Mus musculus Cox7a1 (Cytochrome c oxidase subunit 7A1, mitochondrial) [P56392]

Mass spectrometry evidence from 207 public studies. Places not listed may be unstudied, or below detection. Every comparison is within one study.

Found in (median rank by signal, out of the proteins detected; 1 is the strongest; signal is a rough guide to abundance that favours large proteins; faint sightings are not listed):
• right ventricle — no. 90 of 4800 (4 studies, 59 to 220)
• left ventricle — no. 100 of 4700 (6 studies, 57 to 720)
• tibialis anterior muscle — no. 120 of 2000 (3 studies, 48 to 400)
• heart — no. 170 of 3400 (36 studies, middle half 76 to 330)
• gastrocnemius muscle — no. 190 of 3100 (6 studies, 52 to 700)
• brown adipose tissue — no. 230 of 4300 (11 studies, middle half 68 to 320)
• heart infarct border zone — no. 200 of 2900 (1 study)
• right atrium — no. 300 of 5500 (2 studies, 160 to 450)
• cardiomyocytes — no. 170 of 1600 (4 studies, 130 to 290)
• skeletal muscle — no. 260 of 3300 (15 studies, middle half 170 to 720)
• skeletal muscle fibers — no. 180 of 1700 (2 studies, 110 to 250)
• left atrium — no. 340 of 5300 (2 studies, 280 to 400)
• soleus muscle — no. 250 of 2700 (9 studies, middle half 200 to 320)
• stomach — no. 460 of 7400 (2 studies, 340 to 590)
• extensor digitorum longus muscle — no. 320 of 3400 (2 studies, 310 to 330)
• adipose tissue — no. 520 of 6500 (1 study)
• quadriceps muscle — no. 480 of 3100 (3 studies, 82 to 940)
• triceps brachii muscle — no. 390 of 2000 (1 study)
• muscle — no. 520 of 3500 (3 studies, 480 to 1400)
• heart left ventricle — no. 480 of 2900 (7 studies, 110 to 1800)
• aorta — no. 720 of 3600 (5 studies, 450 to 2300)
• small intestine — no. 1100 of 6900 (1 study)
• subcutaneous adipose tissue — no. 1300 of 8700 (1 study)
• astrocytes — no. 1200 of 6800 (2 studies, 860 to 1500)
• large intestine — no. 1200 of 7300 (1 study)
• flexor digitorum brevis muscle — no. 600 of 1700 (1 study)
• pelvis — no. 1200 of 6100 (1 study)
• cardiac outflow tract — no. 1200 of 6200 (1 study)
• gastric epithelial cells — no. 1000 of 4400 (1 study)
• forepaw — no. 720 of 1800 (1 study)
• intestine — no. 1400 of 5300 (2 studies, 1300 to 1400)
• forearm bone — no. 1500 of 6400 (1 study)
• diaphragm — no. 1500 of 6100 (1 study)
• rectus femoris muscle — no. 1100 of 2700 (1 study)
• prostate — no. 1200 of 3100 (2 studies, 720 to 1700)
• intestinal epithelial cells — no. 2100 of 7300 (1 study)
• colon enterocytes — no. 980 of 1500 (1 study)
• jejunum — no. 1900 of 5400 (3 studies, 1700 to 2300)
• hematopoietic progenitor cells — no. 2100 of 6600 (1 study)
• colon epithelial cells — no. 2200 of 5800 (2 studies, 1600 to 2800)
• kidney — no. 2200 of 5800 (14 studies, middle half 1400 to 2700)
• colon — no. 2800 of 8800 (3 studies, 2400 to 2800)
• bone marrow — no. 2600 of 7600 (2 studies)
• lung — no. 2600 of 7000 (7 studies, 1600 to 4000)
• cecum — no. 2000 of 4200 (1 study)
• back skin — no. 2000 of 3600 (1 study)
• subcutaneous white adipose tissue — no. 2800 of 7100 (2 studies, 2800 to 2900)
• thymus — no. 3200 of 7900 (2 studies, 2400 to 4000)
• glomerulus — no. 3100 of 7400 (2 studies, 2300 to 3900)
• kidney tubules — no. 2800 of 6100 (2 studies, 2300 to 3300)
• cerebellum — no. 3200 of 7000 (2 studies, 2500 to 4000)
• liver — no. 3000 of 5700 (13 studies, middle half 2700 to 3500)
• neuroblastoma tumor — no. 3600 of 8200 (2 studies)
• femur — no. 3400 of 6200 (1 study)
• colon epithelium (Mus musculus with Citrobacter rodentium) — no. 3500 of 6300 (1 study)
• sciatic nerve — no. 3800 of 6400 (3 studies, 2500 to 4300)
• dorsal root ganglion — no. 4200 of 7600 (2 studies, 3200 to 5200)
• retina — no. 3800 of 6100 (2 studies, 2900 to 4700)
• brain — no. 4200 of 7500 (6 studies, 2600 to 6100)
• hippocampus — no. 4100 of 7000 (2 studies)
• hypothalamus — no. 4000 of 6600 (2 studies, 3800 to 4100)
• embryonic stem cells — no. 4200 of 6800 (4 studies, 4100 to 4900)
• MIN6 cells — no. 4700 of 8300 (1 study)
• epididymal white adipose tissue — no. 4500 of 6700 (2 studies, 4300 to 4700)
• gonadal white adipocytes — no. 4800 of 7600 (1 study)

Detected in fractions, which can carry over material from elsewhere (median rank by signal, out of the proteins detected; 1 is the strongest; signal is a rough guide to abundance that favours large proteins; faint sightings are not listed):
• skeletal muscle, soluble fraction — no. 120 of 3100 (1 study)
• heart, mitochondria — no. 81 of 890 (15 studies, middle half 56 to 93)
• skeletal muscle, mitochondria — no. 73 of 680 (2 studies, 36 to 110)
• heart, amyloid fibrils — no. 66 of 310 (1 study)
• brown adipose tissue, mitochondria — no. 120 of 1100 (6 studies, 51 to 530)
• heart, membranes — no. 270 of 3800 (2 studies, 18 to 530)
• skeletal muscle, myofibrillar fraction — no. 170 of 1100 (1 study)
• heart, decellularized extracellular matrix — no. 400 of 2600 (1 study)
• brown adipocytes, mitochondria — no. 480 of 3200 (1 study)
• skeletal muscle, insoluble fraction — no. 480 of 1800 (1 study)

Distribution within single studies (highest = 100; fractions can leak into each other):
• heart mitochondria 100, brown adipose tissue mitochondria 5, kidney mitochondria 2, liver mitochondria 1
• right ventricle 100, left atrium 29, left ventricle 20, right atrium 20
• heart 100, skeletal muscle 50, kidney 40, lung 32, down to spleen 20
• kidney 100, liver 25, brain 24
• heart 100, skeletal muscle 29, stomach 8, kidney 2, down to liver 1
• sciatic nerve 100, dorsal spinal cord 82, paw skin 32, dorsal root ganglion 30

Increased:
• high-fat diet vs regular chow diet, 6 months, in aorta of Ldlr-deficient mice: 1.7× (n=4)
• voluntary wheel running vs sedentary, male mice at ZT4, in biceps femoris muscle of young mice: 1.6× (n=3)
• voluntary wheel running vs sedentary, female mice at ZT4, in biceps femoris muscle of young mice: 2× (n=3)
• Compound 27 Elovl1 inhibitor (7 days) vs vehicle, in membrane fraction of bone marrow cells from INR leukemic mice co-cultured with bone marrow endothelial cells: 1.6× (n=3)
• 4 weeks vs 1 week of age, in kidney of C57BL/6J mice: 5.6× (n=10)
• voluntary wheel running vs sedentary, female mice at ZT16, in quadriceps muscle of young mice: 1.5× (n=3)
• cold (5 °C) vs thermoneutral (30 °C), 3 weeks, in subcutaneous white adipose tissue of male C57BL/6J mice: 30× (n=5)
• exercise training vs sedentary, in triceps muscle of mice: 2.1× (n=5)

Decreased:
• cold (6 °C) for 7 days vs thermoneutrality (30 °C), in crude mitochondrial fraction from brown adipose tissue of adult mice: 2.4× (n=3)
• germline Ucp1 knockout vs wild type, in brown adipose tissue of adult mice: 1.9× (n=8)
• wild-type C. rodentium-attached cells (6 dpi) vs uninfected, in EpCAM+ colonic epithelial cells sorted from distal colon of C57BL/6 mice: 4.3× (n=3)
• CRM12 C. rodentium-attached cells (6 dpi) vs uninfected, in EpCAM+ colonic epithelial cells sorted from distal colon of C57BL/6 mice: 2.9× (n=3)
• 48 h of epiblast-like cell induction vs untreated, in mouse embryonic stem cells (E14TG2a) differentiated towards epiblast-like cells: 3.4× (n=4)
• 72 h of epiblast-like cell induction vs untreated, in mouse embryonic stem cells (E14TG2a) differentiated towards epiblast-like cells: 6.8× (n=4)
• COX10 knockout vs wild type, in gastrocnemius muscle of adult male mice: 15× (n=3)
• Bud23 knockout (Mck-Cre) vs Cre-negative littermate control, in hearts of 26-day-old Bud23 fl/fl mice: 1.9× (n=3)
• Ssbp1 knockout vs control, in ultrapure mitochondria isolated from hearts of 17-week-old mice: 6.8× (n=5)
• heterozygous Chchd10 mutant knock-in vs wild type, in heart tissue of mice: 5.4× (n=4)
• cardiac-specific Cox10 knockout vs wild type, in heart of young mice: 8.3× (n=5)
• Polrmt knockout vs control, in Percoll-purified mitochondria from hearts of mice: 5.8× (n=9)
• Lrpprc knockout vs control, in Percoll-purified mitochondria from hearts of mice: 23× (n=3)
• Twnk knockout vs control, in Percoll-purified mitochondria from hearts of mice: 3× (n=3)
• Lrpprc knockout vs control at 7 weeks of age, in Percoll-purified mitochondria from hearts of mice: 1.9× (n=4)
• Barth syndrome model vs wild type, both given solvent, in heart tissue of mice: 2.4× (n=3)
• AAV wild-type Rbm20 vs PBS, in wild-type mice, in hearts of mice: 1.4× (n=4)
• Rbm20-R636Q homozygous (DCM) vs wild type, both given PBS, in hearts of mice: 1.5× (n=4)
• Rbm20 P635L knock-in vs wild type, in NP-40 soluble fraction of left ventricles of 14-17 week old mice: 1.5× (n=6)
• Rbm20 R636Q knock-in vs wild type, in NP-40 soluble fraction of left ventricles of 14-17 week old mice: 1.6× (n=6)
• wild-type Citrobacter rodentium infection vs uninfected, in intestinal epithelial cells isolated from the colon of mice: 3.8× (n=2)
• liver-specific Uox knockout vs control, in kidney of mice with hepatocyte-specific Uox deletion and control mice: 1.6× (n=6)
• IMT vs vehicle, both on a chow diet, in liver tissue of adult male C57BL/6N mice on a chow diet: 1.8× (n=3)
• IMT vs vehicle, both on a high-fat diet, in liver tissue of adult male C57BL/6N mice on a high-fat diet: 2.3× (n=3)
• IMT vs vehicle, both on a high-fat diet, in ultrapure mitochondria isolated from liver of adult male C57BL/6N mice on a high-fat diet: 2.8× (n=3)
• postnatal day 15 vs day 10, in oocytes isolated from mouse ovaries: quantified only in P10 (n=6)
• Pkp2 conditional knockout vs control, in right ventricle of mice: 2.5× (n=5)
• old (20 months) vs young (3 months), in right ventricle of male C57BL/6J mice: 1.5× (n=5)
• CAG-TFAM overexpression vs control, in skeletal muscle of C57BL/6N mice: 17× (n=4)

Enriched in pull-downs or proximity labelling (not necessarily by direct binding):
• FLAG-MTFP1 pull-down vs wild type control pull-down, in anti-FLAG pull-downs from hearts of adult mice: quantified only in FLAG-MTFP1 (n=4)

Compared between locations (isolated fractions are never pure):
• distal vs proximal colon epithelium, in Mus musculus: 1.7× higher (n=4)
• dorsal spinal cord vs dorsal root ganglia, in Mus musculus: 2.7× higher (n=6)
• heart vs brown adipose tissue, in Mus musculus mitochondria: 14× higher (n=5)
• heart vs skeletal muscle, in Mus musculus: 1.9× higher (n=4)
• villi vs crypts, both pair-fed, in Mus musculus: 3.3× higher (n=7)
• kidney vs liver, in Mus musculus mitochondria: 1.5× higher (n=5)
• kidney vs brain, in Mus musculus: 4.1× higher (n=2)
• Lgr5-high cells vs Lgr5-low cells, in Mus musculus: 2.7× lower (n=12)
• liver vs heart, in Mus musculus mitochondria: 72× lower (n=5)
• liver vs kidney, in Mus musculus: 1.6× lower (n=4)
• right atrium vs right ventricle, in heart tissue of mice: 3.7× lower (n=3)
• epithelial cell-enriched fraction vs whole jejunum tissue, in Mus musculus: 3.8× higher (n=9)